== Oryza sativa OsJ_16398 (OSJNBa0070O11.2 protein) ==

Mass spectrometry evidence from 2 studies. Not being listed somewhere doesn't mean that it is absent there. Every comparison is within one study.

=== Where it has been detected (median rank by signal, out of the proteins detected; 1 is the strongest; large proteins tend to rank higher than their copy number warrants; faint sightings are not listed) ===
seed — no. 1700 of 6000 (1 study)
leaf — no. 4300 of 7800 (1 study)

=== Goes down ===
150 mM NaCl (12 h) vs untreated — leaves of two-week-old hydroponically grown rice plants — 2-fold (n=3)

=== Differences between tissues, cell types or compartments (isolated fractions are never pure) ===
seed vs leaf — Oryza sativa — 3.4-fold higher (n=3)